## Proteins of mouse kidney parvovirus-infected adult Rag1-knockout mouse kidney (rows 1–416 of 2083)

Whole kidney from an adult Rag1-knockout mouse naturally infected with mouse kidney parvovirus (MKPV) was extracted in RIPA buffer and analysed by label-free LC-MS/MS. MKPV is a chapparvovirus that replicates in the kidney and causes renal disease in immune-compromised mice, such as Rag1-knockout mice, which lack B and T cells. The search database included the mouse proteome and the viral open reading frames.

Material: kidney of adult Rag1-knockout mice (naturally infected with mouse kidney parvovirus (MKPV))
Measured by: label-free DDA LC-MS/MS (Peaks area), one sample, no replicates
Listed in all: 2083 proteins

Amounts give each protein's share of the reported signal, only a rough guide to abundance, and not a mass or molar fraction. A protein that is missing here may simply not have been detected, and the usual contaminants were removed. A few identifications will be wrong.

symbol	protein name	share (%)
Actg1	Actin, cytoplasmic 2	2.8
Actb	Actin, cytoplasmic 1	2.8
Atp5f1b	ATP synthase F(1) complex catalytic subunit beta, mitochondrial	2.7
Hba-a1	Alpha globin 1	2.6
Atp5f1a	ATP synthase F(1) complex subunit alpha, mitochondrial	1.9
Gm10358	Glyceraldehyde-3-phosphate dehydrogenase	1.9
Gapdh	Glyceraldehyde-3-phosphate dehydrogenase	1.9
Gm3839	Glyceraldehyde-3-phosphate dehydrogenase	1.9
Hbb-bs	Beta-globin	1.8
Eef1a1	Elongation factor 1-alpha 1	1.3
Aldob	Fructose-bisphosphate aldolase B	1.1
Aco2	Aconitate hydratase, mitochondrial	1
Ehhadh	Peroxisomal bifunctional enzyme	0.88
Tkt	Transketolase	0.82
Eno1	Alpha-enolase	0.75
Ass1	Argininosuccinate synthase	0.72
Myh9	Myosin-9	0.67
Ldhb	L-lactate dehydrogenase B chain	0.64
Mdh2	Malate dehydrogenase, mitochondrial	0.61
Prdx1	Peroxiredoxin-1	0.6
Atp1a1	Sodium/potassium-transporting ATPase subunit alpha-1	0.6
Glud1	Glutamate dehydrogenase 1, mitochondrial	0.58
Hspa8	Heat shock cognate 71 kDa protein	0.56
Pcx	Pyruvate carboxylase	0.56
Pgk1	Phosphoglycerate kinase 1	0.55
Calr	Calreticulin	0.5
Idh2	Isocitrate dehydrogenase [NADP], mitochondrial	0.49
Hspd1	60 kDa heat shock protein, mitochondrial	0.48
Got2	Aspartate aminotransferase, mitochondrial	0.48
Akr1a1	Aldo-keto reductase family 1 member A1	0.47
Aldh6a1	Methylmalonate-semialdehyde/malonate-semialdehyde dehydrogenase [acylating], mitochondrial	0.47
Cltc	Clathrin heavy chain 1	0.47
Idh1	Isocitrate dehydrogenase [NADP] cytoplasmic	0.46
Flna	Filamin alpha	0.46
Fasn	Fatty acid synthase	0.46
Acadl	Long-chain-specific acyl-CoA dehydrogenase mitochondrial	0.45
Mdh1	Malate dehydrogenase, cytoplasmic	0.44
Acaa2	3-ketoacyl-CoA thiolase, mitochondrial	0.44
Pkm	Pyruvate kinase PKM	0.44
Acsm2	Acyl-coenzyme A synthetase ACSM2, mitochondrial	0.43
Cycs	Cytochrome c, somatic	0.41
Pdia3	Protein disulfide-isomerase A3	0.39
Lrp2	Low-density lipoprotein receptor-related protein 2	0.39
Cat	Catalase	0.38
Aldoa	Fructose-bisphosphate aldolase A	0.38
Gstm1	Glutathione S-transferase Mu 1	0.38
Tpi1	Triosephosphate isomerase	0.38
Hspa9	Stress-70 protein, mitochondrial	0.37
Vim	Vimentin	0.36
Fbp1	Fructose-1,6-bisphosphatase 1	0.36
Ldha	L-lactate dehydrogenase A chain	0.35
Ca3	Carbonic anhydrase 3	0.35
Anxa5	Annexin A5	0.34
Slc25a5	ADP/ATP translocase 2	0.34
Hmgb1	High mobility group protein B1	0.34
Acadm	Medium-chain specific acyl-CoA dehydrogenase, mitochondrial	0.33
Sdha	Succinate dehydrogenase [ubiquinone] flavoprotein subunit, mitochondrial	0.33
Aldh2	Aldehyde dehydrogenase, mitochondrial	0.33
Ca2	Carbonic anhydrase 2	0.33
Hsp90ab1	Heat shock protein HSP 90-beta	0.32
Alb	Albumin	0.32
Hspa5	Endoplasmic reticulum chaperone BiP	0.32
Sptbn1	Spectrin beta chain, non-erythrocytic 1	0.31
Hadha	Trifunctional enzyme subunit alpha, mitochondrial	0.31
Eef2	Elongation factor 2	0.31
Vcl	Vinculin	0.31
P4hb	Protein disulfide-isomerase	0.31
Cbr1	Carbonyl reductase [NADPH] 1	0.3
Cs	Citrate synthase, mitochondrial	0.3
Gsta4	Glutathione S-transferase A4	0.28
Actn4	Alpha-actinin-4	0.28
Tln1	Talin-1	0.28
Atp1b1	Sodium/potassium-transporting ATPase subunit beta-1	0.27
C3	Complement C3	0.27
Sult1d1	Sulfotransferase 1 family member D1	0.27
Hsp90b1	Endoplasmin	0.27
H4c1	Histone H4	0.26
Gsn	Gelsolin	0.26
Gpi	Glucose-6-phosphate isomerase	0.25
Prdx5	Peroxiredoxin-5, mitochondrial	0.25
Slc25a3	Solute carrier family 25 member 3	0.25
Vcp	Transitional endoplasmic reticulum ATPase	0.25
Oxct1	Succinyl-CoA:3-ketoacid coenzyme A transferase 1, mitochondrial	0.24
Uqcrc2	Cytochrome b-c1 complex subunit 2, mitochondrial	0.24
Fgb	Fibrinogen beta chain	0.24
Hnrnpa2b1	Heterogeneous nuclear ribonucleoproteins A2/B1	0.24
Msn	Moesin	0.23
Fabp4	Fatty acid-binding protein, adipocyte	0.23
Aldh4a1	Delta-1-pyrroline-5-carboxylate dehydrogenase, mitochondrial	0.23
Etfb	Electron transfer flavoprotein subunit beta	0.23
Atp6v1a	V-type proton ATPase catalytic subunit A	0.22
Gpx3	Glutathione peroxidase 3	0.22
Ndrg1	Protein NDRG1	0.22
Keg1	Glycine N-acyltransferase-like protein Keg1	0.21
Vil1	Villin-1	0.21
Etfa	Electron transfer flavoprotein subunit alpha, mitochondrial	0.21
Atp5pb	ATP synthase peripheral stalk subunit b, mitochondrial	0.21
Gm20425	Predicted gene 20425	0.2
Ogdh	2-oxoglutarate dehydrogenase complex component E1	0.2
Lmna	Prelamin-A/C	0.2
Fga	Fibrinogen alpha chain	0.2
Dync1h1	Cytoplasmic dynein 1 heavy chain 1	0.2
Anpep	Aminopeptidase N	0.2
Uqcrc1	Cytochrome b-c1 complex subunit 1, mitochondrial	0.19
Atp5c1	ATP synthase subunit gamma	0.19
Atp5f1c	ATP synthase F(1) complex subunit gamma, mitochondrial	0.19
Pdzk1	Na(+)/H(+) exchange regulatory cofactor NHE-RF3	0.19
Selenbp1	Methanethiol oxidase	0.19
Arhgdia	Rho GDP-dissociation inhibitor 1	0.19
Pfn1	Profilin-1	0.19
Vdac1	Non-selective voltage-gated ion channel VDAC1	0.18
Taldo1	Transaldolase	0.18
Anxa2	Annexin A2	0.18
Ahcy	Adenosylhomocysteinase	0.18
Ndufs1	NADH-ubiquinone oxidoreductase 75 kDa subunit, mitochondrial	0.18
Cdh16	Cadherin-16	0.18
Hp	Haptoglobin	0.18
Hadhb	Trifunctional enzyme subunit beta, mitochondrial	0.18
Mtco2	Cytochrome c oxidase subunit 2	0.18
Acadvl	Very long-chain specific acyl-CoA dehydrogenase, mitochondrial	0.17
Rps3	Small ribosomal subunit protein uS3	0.17
Esd	S-formylglutathione hydrolase	0.17
Cyc1	Cytochrome c1, heme protein, mitochondrial	0.17
Slc27a2	Long-chain fatty acid transport protein 2	0.17
Ctsd	Cathepsin D	0.17
Hsp90aa1	Heat shock protein HSP 90-alpha	0.16
Adh1	Alcohol dehydrogenase 1	0.16
Pzp	Pregnancy zone protein	0.16
Gm20390	Nucleoside diphosphate kinase	0.16
Gpx1	Glutathione peroxidase 1	0.16
Suclg1	Succinate--CoA ligase [ADP/GDP-forming] subunit alpha, mitochondrial	0.16
Gstp1	Glutathione S-transferase P 1	0.16
Cryz	Quinone oxidoreductase	0.16
Hnrnpa3	Heterogeneous nuclear ribonucleoprotein A3	0.15
Anxa6	Annexin	0.15
Fh	Fumarate hydratase, mitochondrial	0.15
Suclg2	Succinate--CoA ligase [GDP-forming] subunit beta, mitochondrial	0.15
Gatm	Glycine amidinotransferase, mitochondrial	0.15
Decr1	2,4-dienoyl-CoA reductase [(3E)-enoyl-CoA-producing], mitochondrial	0.15
Hnrnpu	Heterogeneous nuclear ribonucleoprotein U	0.14
Lyz2	Lysozyme C-2	0.14
Wdr1	WD repeat-containing protein 1	0.14
Chdh	Choline dehydrogenase, mitochondrial	0.14
Atp5po	ATP synthase peripheral stalk subunit OSCP, mitochondrial	0.14
Cndp2	Cytosolic non-specific dipeptidase	0.14
Glyat	Glycine N-acyltransferase	0.14
Flnb	Filamin-B	0.14
Hadh	Hydroxyacyl-coenzyme A dehydrogenase, mitochondrial	0.14
Ywhaz	14-3-3 protein zeta/delta	0.14
Gsto1	Glutathione S-transferase omega-1	0.14
Acsl1	Long-chain-fatty-acid--CoA ligase 1	0.14
Fgg	Fibrinogen gamma chain	0.13
Acly	ATP-citrate synthase	0.13
Acads	Short-chain specific acyl-CoA dehydrogenase, mitochondrial	0.13
Nnt	NAD(P) transhydrogenase, mitochondrial	0.13
Aco1	Cytoplasmic aconitate hydratase	0.13
Tufm	Elongation factor Tu, mitochondrial	0.13
Dld	Dihydrolipoyl dehydrogenase, mitochondrial	0.13
Canx	Calnexin	0.13
Rpl4	Large ribosomal subunit protein uL4	0.13
Gdi2	Rab GDP dissociation inhibitor beta	0.13
Ezr	Ezrin	0.13
Idh3a	Isocitrate dehydrogenase [NAD] subunit alpha, mitochondrial	0.13
Pdha1	Pyruvate dehydrogenase E1 component subunit alpha, somatic form, mitochondrial	0.12
Tpp1	Tripeptidyl-peptidase 1	0.12
Lap3	Cytosol aminopeptidase	0.12
Hsd17b4	Peroxisomal multifunctional enzyme type 2	0.12
Pdhb	Pyruvate dehydrogenase E1 component subunit beta, mitochondrial	0.12
Uba1	Ubiquitin-like modifier-activating enzyme 1	0.12
Cpt2	Carnitine O-palmitoyltransferase 2, mitochondrial	0.12
Ephx2	Bifunctional epoxide hydrolase 2	0.11
Aldh1l1	Cytosolic 10-formyltetrahydrofolate dehydrogenase	0.11
Aldh9a1	4-trimethylaminobutyraldehyde dehydrogenase	0.11
Dlst	Dihydrolipoyllysine-residue succinyltransferase component of 2-oxoglutarate dehydrogenase complex, mitochondrial	0.11
Gpd1	Glycerol-3-phosphate dehydrogenase [NAD(+)], cytoplasmic	0.11
Lgmn	Legumain	0.11
Ces1c	Carboxylesterase 1C	0.11
Sdhb	Succinate dehydrogenase [ubiquinone] iron-sulfur subunit, mitochondrial	0.11
Atp6v1b2	V-type proton ATPase subunit B, brain isoform	0.11
Tpm4	Tropomyosin alpha-4 chain	0.11
Lcp1	Plastin-2	0.11
Uba52	Ubiquitin-60S ribosomal protein L40	0.11
Kxd1	KxDL motif-containing protein 1	0.11
Serpina3k	Serine (or cysteine) peptidase inhibitor, clade A, member 3K	0.11
Tubb5	Tubulin beta-5 chain	0.11
Cfl1	Cofilin-1	0.11
Pgd	6-phosphogluconate dehydrogenase, decarboxylating	0.1
Ncl	Nucleolin	0.1
Eci1	Enoyl-CoA delta isomerase 1, mitochondrial	0.1
Acat1	Acetyl-CoA acetyltransferase, mitochondrial	0.1
Iqgap1	Ras GTPase-activating-like protein IQGAP1	0.1
Dpysl2	Dihydropyrimidinase-related protein 2	0.1
Actr3	Actin-related protein 3	0.098
H1-4	Histone H1.4	0.098
Rps4x	Small ribosomal subunit protein eS4	0.097
Rida	2-iminobutanoate/2-iminopropanoate deaminase	0.097
Aass	Alpha-aminoadipic semialdehyde synthase, mitochondrial	0.096
Rpl6	Large ribosomal subunit protein eL6	0.096
Akr1b1	Aldo-keto reductase family 1 member B1	0.096
Pebp1	Phosphatidylethanolamine-binding protein 1	0.095
Asl	Argininosuccinate lyase	0.095
Actn1	Alpha actinin 1a	0.095
Prdx6	Peroxiredoxin-6	0.095
Cyb5r3	NADH-cytochrome b5 reductase 3	0.095
H3-5	Histone H3.3C	0.095
Hist2h3c1	Histone H3.2	0.095
H3c1	Histone H3.1	0.095
H3c2	Histone H3.2	0.095
H3-3a	Histone H3.3	0.095
H3f3a	Histone H3	0.095
Rpl7a	Large ribosomal subunit protein eL8	0.094
Scin	Scinderin	0.094
Dstn	Destrin	0.094
Ppib	Peptidyl-prolyl cis-trans isomerase B	0.093
Cryl1	Lambda-crystallin homolog	0.093
Myh11	Myosin-11	0.092
Rpl7	Large ribosomal subunit protein uL30	0.092
Cp	Ceruloplasmin	0.092
Tkfc	Triokinase/FMN cyclase	0.092
Idh3b	Isocitrate dehydrogenase	0.091
Ndufv1	NADH dehydrogenase [ubiquinone] flavoprotein 1 mitochondrial	0.09
Prdx3	Thioredoxin-dependent peroxide reductase, mitochondrial	0.089
H1-2	Histone H1.2	0.089
Echs1	Enoyl-CoA hydratase, mitochondrial	0.089
Cse1l	Exportin-2	0.089
Etfdh	Electron transfer flavoprotein-ubiquinone oxidoreductase, mitochondrial	0.089
Me1	Malic enzyme	0.088
Aifm1	Apoptosis-inducing factor 1, mitochondrial	0.087
Slc12a1	Solute carrier family 12 member 1	0.087
Park7	Parkinson disease protein 7 homolog	0.086
Bphl	Serine hydrolase BPHL	0.086
Serpinh1	Serpin H1	0.085
Pck1	Phosphoenolpyruvate carboxykinase, cytosolic [GTP]	0.084
Oat	Ornithine aminotransferase, mitochondrial	0.083
Rps2	Small ribosomal subunit protein uS5	0.082
Phb2	Prohibitin-2	0.082
Itgb1	Integrin beta-1	0.081
Amacr	Alpha-methylacyl-CoA racemase	0.08
Hnrnpk	Heterogeneous nuclear ribonucleoprotein K	0.079
Krt7	Keratin, type II cytoskeletal 7	0.079
Itpr1	Inositol 1,4,5-trisphosphate-gated calcium channel ITPR1	0.079
Hsd17b10	17beta-hydroxysteroid dehydrogenase type 10/short chain L-3-hydroxyacyl-CoA dehydrogenase	0.078
Ldhd	Probable D-lactate dehydrogenase, mitochondrial	0.078
Arpc2	Actin-related protein 2/3 complex subunit 2	0.078
Pcca	Propionyl-CoA carboxylase alpha chain, mitochondrial	0.078
Acss1	Acetyl-coenzyme A synthetase 2-like, mitochondrial	0.077
Rps18	Small ribosomal subunit protein uS13	0.077
Gm10260	Predicted gene 10260	0.077
Cox4i1	Cytochrome c oxidase subunit 4 isoform 1, mitochondrial	0.077
Gm11361		0.077
Ide	Insulin-degrading enzyme	0.077
Rpl23a	Large ribosomal subunit protein uL23	0.077
Capg	Capping protein (Actin filament) gelsolin-like	0.077
Rpl5	Large ribosomal subunit protein uL18	0.076
Apoe	Apolipoprotein E	0.076
Rab7a	Ras-related protein Rab-7a	0.076
Serpinc1	Antithrombin-III	0.076
Rpl3	Large ribosomal subunit protein uL3	0.076
Dhrs4	Dehydrogenase/reductase SDR family member 4	0.075
Prdx2	Peroxiredoxin-2	0.075
Immt	MICOS complex subunit Mic60	0.075
Sardh	Sarcosine dehydrogenase, mitochondrial	0.075
Atp5pd	ATP synthase peripheral stalk subunit d, mitochondrial	0.075
Myl6	Myosin light polypeptide 6	0.074
Hk1	Hexokinase 1 isoform CRA_f	0.074
Lonp1	Lon protease homolog, mitochondrial	0.074
Prelp	Prolargin	0.073
Rps3a	Small ribosomal subunit protein eS1	0.072
Rpl18	Large ribosomal subunit protein eL18	0.072
Rpl13	Large ribosomal subunit protein eL13	0.072
Atp6v1e1	V-type proton ATPase subunit E 1	0.072
Hibadh	3-hydroxyisobutyrate dehydrogenase, mitochondrial	0.072
Ckb	Creatine kinase B-type	0.072
Actr2	Actin-related protein 2	0.071
Ran	GTP-binding nuclear protein Ran	0.071
Ndufa9	NADH dehydrogenase [ubiquinone] 1 alpha subcomplex subunit 9 mitochondrial	0.07
Rpn1	Dolichyl-diphosphooligosaccharide--protein glycosyltransferase subunit 1	0.07
Mthfd1	C-1-tetrahydrofolate synthase, cytoplasmic	0.069
Phb1	Prohibitin 1	0.069
Rps19	Small ribosomal subunit protein eS19	0.068
Glod4	Glyoxalase domain-containing protein 4	0.067
Sucla2	Succinate--CoA ligase [ADP-forming] subunit beta, mitochondrial	0.067
Idh3g	Isocitrate dehydrogenase [NAD] subunit gamma 1, mitochondrial	0.067
Cox5b	Cytochrome c oxidase subunit 5B, mitochondrial	0.066
Eef1g	Elongation factor 1-gamma	0.066
Gm11273	Cytochrome c oxidase subunit 5B mitochondrial	0.066
Ywhae	14-3-3 protein epsilon	0.066
Ppia	Peptidyl-prolyl cis-trans isomerase A	0.066
Cotl1	Coactosin-like protein	0.065
Rpl10a	Ribosomal protein	0.065
Dlat	Dihydrolipoyllysine-residue acetyltransferase component of pyruvate dehydrogenase complex, mitochondrial	0.065
Aadat	Kynurenine/alpha-aminoadipate aminotransferase, mitochondrial	0.065
Aldh7a1	Alpha-aminoadipic semialdehyde dehydrogenase	0.065
Cisd1	CDGSH iron-sulfur domain-containing protein 1	0.064
Eif4a1	Eukaryotic initiation factor 4A-I	0.064
Ptbp1	MCG13402 isoform CRA_d	0.064
Tubb2a	Tubulin beta-2A chain	0.064
Rps16	Small ribosomal subunit protein uS9	0.063
Tagln	Transgelin	0.063
Col18a1	Collagen alpha-1(XVIII) chain	0.062
Atp6v1h	V-type proton ATPase subunit H	0.062
Ganab	Neutral alpha-glucosidase AB	0.062
Akr1c21	Aldo-keto reductase family 1 member C21	0.061
Lmnb1	Lamin-B1	0.061
Ndufs2	NADH dehydrogenase [ubiquinone] iron-sulfur protein 2, mitochondrial	0.061
Plec	Plectin	0.06
Adh5	Alcohol dehydrogenase class-3	0.059
Scp2	Sterol carrier protein 2	0.059
Set	Protein SET	0.059
Ppa2	Inorganic pyrophosphatase 2, mitochondrial	0.059
Hist1h2bp	Histone H2B type 1-P	0.058
Vdac2	Voltage-dependent anion-selective channel protein 2	0.058
H2bc12	Histone H2B type 1-K	0.058
H2bc7	Histone H2B type 1-F/J/L	0.058
H2bc14	Histone H2B type 1-M	0.058
H2bc18	Histone H2B type 2-B	0.058
H2bc9	Histone H2B type 1-H	0.058
H2bc4	Histone H2B type 1-C/E/G	0.058
Hist1h2bq	Histone H2B	0.058
H2bc3	Histone H2B type 1-B	0.058
Anxa1	Annexin A1	0.058
Ehd4	EH domain-containing protein 4	0.057
Ctsb	Cathepsin B	0.057
Rps13	40S ribosomal protein S13	0.057
Sord	Sorbitol dehydrogenase	0.057
Ctsa	Lysosomal protective protein	0.057
Pls3	Plastin-3	0.056
Rab6a	Ras-related protein Rab-6A	0.056
Pgam1	Phosphoglycerate mutase 1	0.056
Cox6a1	Cytochrome c oxidase subunit 6A1, mitochondrial	0.056
H1-0	Histone H1.0	0.056
Oplah	5-oxoprolinase	0.055
Vat1	Synaptic vesicle membrane protein VAT-1 homolog	0.055
Hnrnpa1	Heterogeneous nuclear ribonucleoprotein A1	0.055
Fah	Fumarylacetoacetase	0.054
Tst	Thiosulfate sulfurtransferase	0.054
Krt19	Keratin, type I cytoskeletal 19	0.053
Hnrnpd	Heterogeneous nuclear ribonucleoprotein D0	0.053
Slc25a4	ADP/ATP translocase 1	0.053
Rps25	40S ribosomal protein S25	0.053
Rpl27	Large ribosomal subunit protein eL27	0.053
Hspe1	10 kDa heat shock protein, mitochondrial	0.052
Rpl8	Large ribosomal subunit protein uL2	0.052
Rps20	Small ribosomal subunit protein uS10	0.052
Slc4a4	Electrogenic sodium bicarbonate cotransporter 1	0.052
Stip1	Stress-induced-phosphoprotein 1	0.052
Acy3	N-acyl-aromatic-L-amino acid amidohydrolase (carboxylate-forming)	0.052
Mylk	Myosin light chain kinase, smooth muscle	0.051
Krt8	Keratin, type II cytoskeletal 8	0.051
Pecr	Peroxisomal trans-2-enoyl-CoA reductase	0.051
Gatd3	Glutamine amidotransferase-like class 1 domain-containing protein 3, mitochondrial	0.051
Bpnt1	3'(2'),5'-bisphosphate nucleotidase 1	0.051
Rps14	Small ribosomal subunit protein uS11	0.051
Pdia4	Protein disulfide-isomerase A4	0.051
Abcd3	ATP-binding cassette sub-family D member 3	0.051
Mtarc2	Mitochondrial amidoxime reducing component 2	0.051
Hnrnpm	Heterogeneous nuclear ribonucleoprotein M	0.051
Cald1	Caldesmon 1	0.051
Chil3	Chitinase-like protein 3	0.051
Ddx39b	Spliceosome RNA helicase Ddx39b	0.05
Pabpc1	Polyadenylate-binding protein 1	0.05
Rack1	Small ribosomal subunit protein RACK1	0.05
Hgd	Homogentisate 1,2-dioxygenase	0.05
Cpt1a	Carnitine O-palmitoyltransferase 1, liver isoform	0.05
Rpl17	Large ribosomal subunit protein uL22	0.05
Rpl13a	60S ribosomal protein L13a	0.05
Pnp	Purine nucleoside phosphorylase	0.05
Arpc4	Actin-related protein 2/3 complex subunit 4	0.05
Hpx	Hemopexin	0.049
Serpina1b	Alpha-1-antitrypsin 1-2	0.048
Trap1	Heat shock protein 75 kDa, mitochondrial	0.048
Ilk	Scaffold protein ILK	0.048
Krt18	Keratin, type I cytoskeletal 18	0.048
Itih4	Inter alpha-trypsin inhibitor heavy chain 4	0.047
Cct8	T-complex protein 1 subunit theta	0.047
Serpinb6a	Serine (or cysteine) peptidase inhibitor clade B member 6a	0.047
Serpinb6	Serpin B6	0.047
Prodh	Proline dehydrogenase 1, mitochondrial	0.047
Ndufs3	NADH dehydrogenase [ubiquinone] iron-sulfur protein 3, mitochondrial	0.047
Pdia6	Protein disulfide-isomerase A6	0.047
Ggt1	Glutathione hydrolase 1 proenzyme	0.046
Atp5mg	ATP synthase F(0) complex subunit g, mitochondrial	0.046
Rpl21	Large ribosomal subunit protein eL21	0.046
Ndufa8	NADH dehydrogenase [ubiquinone] 1 alpha subcomplex subunit 8	0.046
Gk	Glycerol kinase	0.046
Ddx5	Probable ATP-dependent RNA helicase DDX5	0.046
Arpc1b	Actin-related protein 2/3 complex subunit 1B	0.046
Slc25a10	Mitochondrial dicarboxylate carrier	0.046
Fermt2	Fermitin family homolog 2	0.045
Ndufa4	Cytochrome c oxidase subunit NDUFA4	0.045
Cap1	Adenylyl cyclase-associated protein 1	0.045
Qdpr	Dihydropteridine reductase	0.045
Ndufa12	NADH dehydrogenase [ubiquinone] 1 alpha subcomplex subunit 12	0.045
Shmt2	Serine hydroxymethyltransferase, mitochondrial	0.044
Septin2	Septin-2	0.044
Atp5j2	ATP synthase subunit f mitochondrial	0.044
Atp5mf	ATP synthase F(0) complex subunit f, mitochondrial	0.044
Acot9	Acyl-coenzyme A thioesterase 9, mitochondrial	0.044
Rps9	Small ribosomal subunit protein uS4	0.044
Arf3	ADP-ribosylation factor 3	0.043
Arf1	ADP-ribosylation factor 1	0.043
Akr7a2	Aflatoxin B1 aldehyde reductase member 2	0.043
Naga	Alpha-N-acetylgalactosaminidase	0.043
Tns1	Tensin 1	0.043
Rap1b	Ras-related protein Rap-1b	0.043
Ephx1	Epoxide hydrolase	0.043
Psma7	Proteasome subunit alpha type-7	0.043
Uqcrfs1	Cytochrome b-c1 complex subunit Rieske, mitochondrial	0.043
Eif5a	Eukaryotic translation initiation factor 5A	0.043
Aldh8a1	2-aminomuconic semialdehyde dehydrogenase	0.043
Ctnna1	Catenin alpha-1	0.043
Psmb4	Proteasome subunit beta type-4	0.043
Acsf2	Medium-chain acyl-CoA ligase ACSF2, mitochondrial	0.042
Gstm2	Glutathione S-transferase Mu 2	0.042
Anxa3	Annexin A3	0.042
Slc25a13	Electrogenic aspartate/glutamate antiporter SLC25A13, mitochondrial	0.042

Kidney tubule markers such as aldolase B, megalin (Lrp2), argininosuccinate synthase and fructose-1,6-bisphosphatase remain among the abundant proteins, together with many mitochondrial enzymes. Cytoskeletal and stress-related proteins such as non-muscle myosin-9, filamin A, vimentin and calreticulin are also ranked high, which could reflect tissue injury or infiltrating cells in a diseased kidney. Globins are prominent because the tissue retains blood.